Proteins in extracellular vesicles from human 786-O renal cell carcinoma cells (rows 1–229 of 689)

786-O is a human clear cell renal cell carcinoma line that lacks functional VHL, so HIF-2alpha (the only hypoxia-inducible factor alpha subunit it makes) is constantly active. Here the line carries a luciferase reporter for imaging in mice. Vesicles were collected from the culture supernatant after the cells spent 24 hours in medium with exosome-depleted fetal bovine serum. Low-speed spins and filtration came first, then affinity capture on beads that bind phosphatidylserine on vesicle surfaces.

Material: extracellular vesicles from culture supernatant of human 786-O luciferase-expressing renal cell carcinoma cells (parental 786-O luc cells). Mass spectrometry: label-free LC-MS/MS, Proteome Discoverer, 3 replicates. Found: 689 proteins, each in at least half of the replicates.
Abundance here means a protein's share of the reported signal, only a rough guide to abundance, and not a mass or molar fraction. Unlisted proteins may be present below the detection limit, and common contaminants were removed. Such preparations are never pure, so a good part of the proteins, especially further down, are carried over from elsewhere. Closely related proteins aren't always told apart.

| Rank | Gene | Protein id | Protein name | Amount (%) |
| --- | --- | --- | --- | --- |
| 1 | HSP90AA1 | P07900 | Heat shock protein HSP 90-alpha | 5.5 |
| 2 | ACTB | P60709 | Actin, cytoplasmic 1 | 5 |
| 3 | HSPA8 | P11142 | Heat shock cognate 71 kDa protein | 4.5 |
| 4 | EDIL3 | O43854 | EGF-like repeat and discoidin I-like domain-containing protein 3 | 3.9 |
| 5 | PTGFRN | Q9P2B2 | Prostaglandin F2 receptor negative regulator | 3.5 |
| 6 | POSTN | Q15063 | Periostin | 2.5 |
| 7 | RPS27A | P62979 | Ubiquitin-ribosomal protein eS31 fusion protein | 2.2 |
| 8 | HSP90AB1 | P08238 | Heat shock protein HSP 90-beta | 1.9 |
| 9 | H2BC12 | O60814 | Histone H2B type 1-K | 1.9 |
| 10 | TLN1 | Q9Y490 | Talin-1 | 1.7 |
| 11 | ENO1 | P06733 | Alpha-enolase | 1.5 |
| 12 | H4C1 | P62805 | Histone H4 | 1.5 |
| 13 | EEF1A1 | P68104 | Elongation factor 1-alpha 1 | 1.3 |
| 14 | EEF2 | P13639 | Elongation factor 2 | 1.3 |
| 15 | FN1 | P02751 | Fibronectin | 1 |
| 16 | SLC2A1 | P11166 | Solute carrier family 2, facilitated glucose transporter member 1 | 1 |
| 17 | MSN | P26038 | Moesin | 0.99 |
| 18 | ITGB1 | P05556 | Integrin beta-1 | 0.99 |
| 19 | PKM | P14618 | Pyruvate kinase PKM | 0.99 |
| 20 | SLC3A2 | P08195 | Amino acid transporter heavy chain SLC3A2 | 0.97 |
| 21 | ATP1A1 | P05023 | Sodium/potassium-transporting ATPase subunit alpha-1 | 0.94 |
| 22 | CCN1 | O00622 | CCN family member 1 | 0.86 |
| 23 | PDCD6IP | Q8WUM4 | Programmed cell death 6-interacting protein | 0.81 |
| 24 | MFGE8 | Q08431 | Lactadherin | 0.8 |
| 25 | ILF3 | Q12906 | Interleukin enhancer-binding factor 3 | 0.77 |
| 26 | HSPA1B | P0DMV9 | Heat shock 70 kDa protein 1B | 0.77 |
| 27 | ITGA3 | P26006 | Integrin alpha-3 | 0.76 |
| 28 | PGK1 | P00558 | Phosphoglycerate kinase 1 | 0.7 |
| 29 | H1-3 | P16402 | Histone H1.3 | 0.69 |
| 30 | ANXA2 | P07355 | Annexin A2 | 0.67 |
| 31 | AHCY | P23526 | Adenosylhomocysteinase | 0.64 |
| 32 | GAPDH | P04406 | Glyceraldehyde-3-phosphate dehydrogenase | 0.64 |
| 33 | VAT1 | Q99536 | Synaptic vesicle membrane protein VAT-1 homolog | 0.62 |
| 34 | CD63 | P08962 | CD63 antigen | 0.58 |
| 35 | HLA-A | P04439 | HLA class I histocompatibility antigen, A alpha chain | 0.57 |
| 36 | SDCBP | O00560 | Syntenin-1 | 0.49 |
| 37 | ADAM10 | O14672 | Disintegrin and metalloproteinase domain-containing protein 10 | 0.48 |
| 38 | SLC7A5 | Q01650 | Large neutral amino acids transporter small subunit 1 | 0.44 |
| 39 | RTN4 | Q9NQC3 | Reticulon-4 | 0.38 |
| 40 | RPL10A | P62906 | Large ribosomal subunit protein uL1 | 0.38 |
| 41 | VIM | P08670 | Vimentin | 0.37 |
| 42 | FLNA | P21333 | Filamin-A | 0.37 |
| 43 | TUBA1B | P68363 | Tubulin alpha-1B chain | 0.36 |
| 44 | TGFBI | Q15582 | Transforming growth factor-beta-induced protein ig-h3 | 0.34 |
| 45 | PGD | P52209 | 6-phosphogluconate dehydrogenase, decarboxylating | 0.34 |
| 46 | GNAI2 | P04899 | Guanine nucleotide-binding protein G(i) subunit alpha-2 | 0.33 |
| 47 | EHD4 | Q9H223 | EH domain-containing protein 4 | 0.33 |
| 48 | CAND1 | Q86VP6 | Cullin-associated NEDD8-dissociated protein 1 | 0.33 |
| 49 | STOM | P27105 | Stomatin | 0.32 |
| 50 | ANXA6 | P08133 | Annexin A6 | 0.32 |
| 51 | LDHB | P07195 | L-lactate dehydrogenase B chain | 0.32 |
| 52 | IGSF8 | Q969P0 | Immunoglobulin superfamily member 8 | 0.32 |
| 53 | ALDOA | P04075 | Fructose-bisphosphate aldolase A | 0.31 |
| 54 | EPHA2 | P29317 | Ephrin type-A receptor 2 | 0.31 |
| 55 | SLC16A3 | O15427 | Monocarboxylate transporter 4 | 0.31 |
| 56 | LDHA | P00338 | L-lactate dehydrogenase A chain | 0.27 |
| 57 | HSP90B1 | P14625 | Endoplasmin | 0.26 |
| 58 | EHD1 | Q9H4M9 | EH domain-containing protein 1 | 0.26 |
| 59 | PGM1 | P36871 | Phosphoglucomutase-1 | 0.25 |
| 60 | SLC1A5 | Q15758 | Neutral amino acid transporter B(0) | 0.25 |
| 61 | SLC16A1 | P53985 | Monocarboxylate transporter 1 | 0.24 |
| 62 | TTYH3 | Q9C0H2 | Protein tweety homolog 3 | 0.24 |
| 63 | TFRC | P02786 | Transferrin receptor protein 1 | 0.24 |
| 64 | LGALS3BP | Q08380 | Galectin-3-binding protein | 0.24 |
| 65 | RAP1B | P61224 | Ras-related protein Rap-1b | 0.23 |
| 66 | YWHAZ | P63104 | 14-3-3 protein zeta/delta | 0.23 |
| 67 | PPP2R1A | P30153 | Serine/threonine-protein phosphatase 2A 65 kDa regulatory subunit A alpha isoform | 0.23 |
| 68 | EZR | P15311 | Ezrin | 0.22 |
| 69 | CD70 | P32970 | CD70 antigen | 0.21 |
| 70 | HLA-B | P01889 | HLA class I histocompatibility antigen, B alpha chain | 0.21 |
| 71 | ANXA5 | P08758 | Annexin A5 | 0.21 |
| 72 | SLC29A1 | Q99808 | Equilibrative nucleoside transporter 1 | 0.2 |
| 73 | KPNB1 | Q14974 | Importin subunit beta-1 | 0.2 |
| 74 | BSG | P35613 | Basigin | 0.19 |
| 75 | RAB1A | P62820 | Ras-related protein Rab-1A | 0.19 |
| 76 | RALA | P11233 | Ras-related protein Ral-A | 0.19 |
| 77 | RAB14 | P61106 | Ras-related protein Rab-14 | 0.18 |
| 78 | SLC44A1 | Q8WWI5 | Choline transporter-like protein 1 | 0.18 |
| 79 | CD82 | P27701 | CD82 antigen | 0.17 |
| 80 | SLC44A2 | Q8IWA5 | Choline transporter-like protein 2 | 0.16 |
| 81 | RAB7A | P51149 | Ras-related protein Rab-7a | 0.16 |
| 82 | RAN | P62826 | GTP-binding nuclear protein Ran | 0.16 |
| 83 | CD44 | P16070 | CD44 antigen | 0.15 |
| 84 | FERMT3 | Q86UX7 | Fermitin family homolog 3 | 0.15 |
| 85 | PTTG1IP | P53801 | Pituitary tumor-transforming gene 1 protein-interacting protein | 0.15 |
| 86 | ANXA7 | P20073 | Annexin A7 | 0.15 |
| 87 | ARHGAP1 | Q07960 | Rho GTPase-activating protein 1 | 0.15 |
| 88 | CCT4 | P50991 | T-complex protein 1 subunit delta | 0.15 |
| 89 | LAMB3 | Q13751 | Laminin subunit beta-3 | 0.15 |
| 90 | EEF1G | P26641 | Elongation factor 1-gamma | 0.15 |
| 91 | CCT3 | P49368 | T-complex protein 1 subunit gamma | 0.14 |
| 92 | MCCC2 | Q9HCC0 | Methylcrotonoyl-CoA carboxylase beta chain, mitochondrial | 0.14 |
| 93 | GNB1 | P62873 | Guanine nucleotide-binding protein G(I)/G(S)/G(T) subunit beta-1 | 0.14 |
| 94 | H1-5 | P16401 | Histone H1.5 | 0.14 |
| 95 | MDH1 | P40925 | Malate dehydrogenase, cytoplasmic | 0.14 |
| 96 | RPL6 | Q02878 | Large ribosomal subunit protein eL6 | 0.14 |
| 97 | GGT1 | P19440 | Glutathione hydrolase 1 proenzyme | 0.14 |
| 98 | PTX3 | P26022 | Pentraxin-related protein PTX3 | 0.13 |
| 99 | ITGB3 | P05106 | Integrin beta-3 | 0.13 |
| 100 | RAB11B | Q15907 | Ras-related protein Rab-11B | 0.13 |
| 101 | RPL27 | P61353 | Large ribosomal subunit protein eL27 | 0.13 |
| 102 | SLC1A4 | P43007 | Neutral amino acid transporter A | 0.12 |
| 103 | ITGAV | P06756 | Integrin alpha-V | 0.12 |
| 104 | ANXA1 | P04083 | Annexin A1 | 0.12 |
| 105 | PHGDH | O43175 | D-3-phosphoglycerate dehydrogenase | 0.12 |
| 106 | CSE1L | P55060 | Exportin-2 | 0.12 |
| 107 | RAC1 | P63000 | Ras-related C3 botulinum toxin substrate 1 | 0.12 |
| 108 | EVA1A | Q9H8M9 | Protein eva-1 homolog A | 0.11 |
| 109 | EPB41L2 | O43491 | Band 4.1-like protein 2 | 0.11 |
| 110 | RPS13 | P62277 | Small ribosomal subunit protein uS15 | 0.11 |
| 111 | NT5E | P21589 | 5'-nucleotidase | 0.11 |
| 112 | ADK | P55263 | Adenosine kinase | 0.1 |
| 113 | CCT8 | P50990 | T-complex protein 1 subunit theta | 0.1 |
| 114 | HSPA5 | P11021 | Endoplasmic reticulum chaperone BiP | 0.1 |
| 115 | SERPINH1 | P50454 | Serpin H1 | 0.1 |
| 116 | ANXA11 | P50995 | Annexin A11 | 0.1 |
| 117 | HTRA1 | Q92743 | Serine protease HTRA1 | 0.1 |
| 118 | HSPD1 | P10809 | 60 kDa heat shock protein, mitochondrial | 0.1 |
| 119 | LAMC2 | Q13753 | Laminin subunit gamma-2 | 0.097 |
| 120 | EIF4A1 | P60842 | Eukaryotic initiation factor 4A-I | 0.093 |
| 121 | VCL | P18206 | Vinculin | 0.093 |
| 122 | COL4A2 | P08572 | Collagen alpha-2(IV) chain | 0.093 |
| 123 | AKR1B1 | P15121 | Aldo-keto reductase family 1 member B1 | 0.093 |
| 124 | PRDX6 | P30041 | Peroxiredoxin-6 | 0.092 |
| 125 | CCT2 | P78371 | T-complex protein 1 subunit beta | 0.092 |
| 126 | WDR1 | O75083 | WD repeat-containing protein 1 | 0.091 |
| 127 | USO1 | O60763 | General vesicular transport factor p115 | 0.091 |
| 128 | SLC43A3 | Q8NBI5 | Equilibrative nucleobase transporter 1 | 0.091 |
| 129 | FBLN1 | P23142 | Fibulin-1 | 0.09 |
| 130 | FBP1 | P09467 | Fructose-1,6-bisphosphatase 1 | 0.089 |
| 131 | CTNNB1 | P35222 | Catenin beta-1 | 0.088 |
| 132 | PGAM1 | P18669 | Phosphoglycerate mutase 1 | 0.087 |
| 133 | PPIA | P62937 | Peptidyl-prolyl cis-trans isomerase A | 0.087 |
| 134 | ATP1B3 | P54709 | Sodium/potassium-transporting ATPase subunit beta-3 | 0.087 |
| 135 | CD151 | P48509 | CD151 antigen | 0.084 |
| 136 | NPEPPS | P55786 | Puromycin-sensitive aminopeptidase | 0.084 |
| 137 | RAB5C | P51148 | Ras-related protein Rab-5C | 0.082 |
| 138 | ARL6IP1 | Q15041 | ADP-ribosylation factor-like protein 6-interacting protein 1 | 0.082 |
| 139 | CLIC1 | O00299 | Chloride intracellular channel protein 1 | 0.081 |
| 140 | PIP4K2A | P48426 | Phosphatidylinositol 5-phosphate 4-kinase type-2 alpha | 0.08 |
| 141 | SERPINE1 | P05121 | Plasminogen activator inhibitor 1 | 0.08 |
| 142 | ARRDC1 | Q8N5I2 | Arrestin domain-containing protein 1 | 0.079 |
| 143 | BASP1 | P80723 | Brain acid soluble protein 1 | 0.079 |
| 144 | YBX1 | P67809 | Y-box-binding protein 1 | 0.078 |
| 145 | RPS9 | P46781 | Small ribosomal subunit protein uS4 | 0.077 |
| 146 | SFN | P31947 | 14-3-3 protein sigma | 0.076 |
| 147 | ARF3 | P61204 | ADP-ribosylation factor 3 | 0.076 |
| 148 | TUBB | P07437 | Tubulin beta chain | 0.075 |
| 149 | RHOA | P61586 | Transforming protein RhoA | 0.075 |
| 150 | CLTC | Q00610 | Clathrin heavy chain 1 | 0.075 |
| 151 | DIP2B | Q9P265 | Disco-interacting protein 2 homolog B | 0.075 |
| 152 | PRDX1 | Q06830 | Peroxiredoxin-1 | 0.075 |
| 153 | NCL | P19338 | Nucleolin | 0.075 |
| 154 | SNX2 | O60749 | Sorting nexin-2 | 0.074 |
| 155 | HSPB1 | P04792 | Heat shock protein beta-1 | 0.073 |
| 156 | UBA1 | P22314 | Ubiquitin-like modifier-activating enzyme 1 | 0.072 |
| 157 | RTN3 | O95197 | Reticulon-3 | 0.072 |
| 158 | MMP14 | P50281 | Matrix metalloproteinase-14 | 0.072 |
| 159 | ACTC1 | P68032 | Actin, alpha cardiac muscle 1 | 0.071 |
| 160 | SLC52A2 | Q9HAB3 | Solute carrier family 52, riboflavin transporter, member 2 | 0.069 |
| 161 | FLOT1 | O75955 | Flotillin-1 | 0.068 |
| 162 | MPZL1 | O95297 | Myelin protein zero-like protein 1 | 0.068 |
| 163 | CORO1A | P31146 | Coronin-1A | 0.065 |
| 164 | TALDO1 | P37837 | Transaldolase | 0.065 |
| 165 | F10 | P00742 | Coagulation factor X | 0.065 |
| 166 | HMGB1 | P09429 | High mobility group protein B1 | 0.063 |
| 167 | CAP1 | Q01518 | Adenylyl cyclase-associated protein 1 | 0.063 |
| 168 | ADH5 | P11766 | Alcohol dehydrogenase class-3 | 0.062 |
| 169 | CA12 | O43570 | Carbonic anhydrase 12 | 0.061 |
| 170 | ASS1 | P00966 | Argininosuccinate synthase | 0.061 |
| 171 | TSPAN14 | Q8NG11 | Tetraspanin-14 | 0.061 |
| 172 | GSN | P06396 | Gelsolin | 0.06 |
| 173 | FLOT2 | Q14254 | Flotillin-2 | 0.06 |
| 174 | H3C1 | P68431 | Histone H3.1 | 0.06 |
| 175 | ANXA4 | P09525 | Annexin A4 | 0.06 |
| 176 | TKT | P29401 | Transketolase | 0.06 |
| 177 | LCAT | P04180 | Phosphatidylcholine-sterol acyltransferase | 0.06 |
| 178 | MYOF | Q9NZM1 | Myoferlin | 0.059 |
| 179 | RPLP0 | P05388 | Large ribosomal subunit protein uL10 | 0.059 |
| 180 | ALCAM | Q13740 | CD166 antigen | 0.059 |
| 181 | RRAS2 | P62070 | Ras-related protein R-Ras2 | 0.058 |
| 182 | EGFR | P00533 | Epidermal growth factor receptor | 0.058 |
| 183 | BST2 | Q10589 | Bone marrow stromal antigen 2 | 0.058 |
| 184 | CTNNA1 | P35221 | Catenin alpha-1 | 0.057 |
| 185 | GNA11 | P29992 | Guanine nucleotide-binding protein subunit alpha-11 | 0.056 |
| 186 | TCP1 | P17987 | T-complex protein 1 subunit alpha | 0.055 |
| 187 | MOB1B | Q7L9L4 | MOB kinase activator 1B | 0.055 |
| 188 | GNG12 | Q9UBI6 | Guanine nucleotide-binding protein G(I)/G(S)/G(O) subunit gamma-12 | 0.055 |
| 189 | CCT6A | P40227 | T-complex protein 1 subunit zeta | 0.054 |
| 190 | TAGLN2 | P37802 | Transgelin-2 | 0.054 |
| 191 | PRNP | P04156 | Major prion protein | 0.054 |
| 192 | CNDP2 | Q96KP4 | Cytosolic non-specific dipeptidase | 0.054 |
| 193 | VCAN | P13611 | Versican core protein | 0.054 |
| 194 | PAICS | P22234 | Bifunctional phosphoribosylaminoimidazole carboxylase/phosphoribosylaminoimidazole succinocarboxamide synthetase | 0.053 |
| 195 | RALB | P11234 | Ras-related protein Ral-B | 0.053 |
| 196 | VCP | P55072 | Transitional endoplasmic reticulum ATPase | 0.053 |
| 197 | DLG1 | Q12959 | Disks large homolog 1 | 0.052 |
| 198 | HSPA4 | P34932 | Heat shock 70 kDa protein 4 | 0.051 |
| 199 | DCBLD2 | Q96PD2 | Discoidin, CUB and LCCL domain-containing protein 2 | 0.051 |
| 200 | CAPZB | P47756 | F-actin-capping protein subunit beta | 0.05 |
| 201 | NPM1 | P06748 | Nucleophosmin | 0.05 |
| 202 | SERPINE2 | P07093 | Glia-derived nexin | 0.05 |
| 203 | FERMT2 | Q96AC1 | Fermitin family homolog 2 | 0.05 |
| 204 | YWHAG | P61981 | 14-3-3 protein gamma | 0.05 |
| 205 | VASP | P50552 | Vasodilator-stimulated phosphoprotein | 0.05 |
| 206 | FLNC | Q14315 | Filamin-C | 0.05 |
| 207 | PYGL | P06737 | Glycogen phosphorylase, liver form | 0.049 |
| 208 | RPS3A | P61247 | Small ribosomal subunit protein eS1 | 0.049 |
| 209 | TARS1 | P26639 | Threonine--tRNA ligase 1, cytoplasmic | 0.049 |
| 210 | PSME2 | Q9UL46 | Proteasome activator complex subunit 2 | 0.049 |
| 211 | MYH9 | P35579 | Myosin-9 | 0.049 |
| 212 | RAB10 | P61026 | Ras-related protein Rab-10 | 0.048 |
| 213 | CCT7 | Q99832 | T-complex protein 1 subunit eta | 0.048 |
| 214 | TSPAN4 | O14817 | Tetraspanin-4 | 0.048 |
| 215 | IQGAP1 | P46940 | Ras GTPase-activating-like protein IQGAP1 | 0.047 |
| 216 | GDI2 | P50395 | Rab GDP dissociation inhibitor beta | 0.046 |
| 217 | MARCKS | P29966 | Myristoylated alanine-rich C-kinase substrate | 0.046 |
| 218 | CCT5 | P48643 | T-complex protein 1 subunit epsilon | 0.045 |
| 219 | ENO3 | P13929 | Beta-enolase | 0.045 |
| 220 | ARPC4 | P59998 | Actin-related protein 2/3 complex subunit 4 | 0.045 |
| 221 | SLC38A1 | Q9H2H9 | Sodium-coupled neutral amino acid symporter 1 | 0.044 |
| 222 | RAB8A | P61006 | Ras-related protein Rab-8A | 0.044 |
| 223 | NRAS | P01111 | GTPase NRas | 0.044 |
| 224 | LOXL2 | Q9Y4K0 | Lysyl oxidase homolog 2 | 0.043 |
| 225 | CFL1 | P23528 | Cofilin-1 | 0.043 |
| 226 | GNAI3 | P08754 | Guanine nucleotide-binding protein G(i) subunit alpha-3 | 0.043 |
| 227 | CDC42 | P60953 | Cell division control protein 42 homolog | 0.042 |
| 228 | H2BC11 | P06899 | Histone H2B type 1-J | 0.042 |
| 229 | RPL18 | Q07020 | Large ribosomal subunit protein eL18 | 0.042 |

The list has the usual small-vesicle cargo: tetraspanin partners PTGFRN and CD63, syntenin, ALIX (PDCD6IP), flotillin-2, HSP90 and HSC70, and integrins. Lactadherin (MFGE8) and EDIL3, both of which bind phosphatidylserine, rank high. Some secreted or plasma-type proteins could partly come from the bovine serum in the medium, because identification used only human sequences.